TG 14:0_15:0_18:0

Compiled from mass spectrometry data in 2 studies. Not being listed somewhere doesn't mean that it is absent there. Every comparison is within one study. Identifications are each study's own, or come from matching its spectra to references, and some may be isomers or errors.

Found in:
- HCT116 spheroids (Homo sapiens) | 1 study
- HT-29 spheroids (Homo sapiens) | 1 study
- mPDAC1 cells (Mus musculus) | 1 study
- pancreatic cancer cells (Mus musculus) | 1 study

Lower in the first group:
- KrasG12D; Trp53-null mouse pancreatic ductal adenocarcinoma cells (mPDAC1) cultured in TIFM | lipid-depleted vs lipid-replete serum, in TIFM | 2.1x (n=3)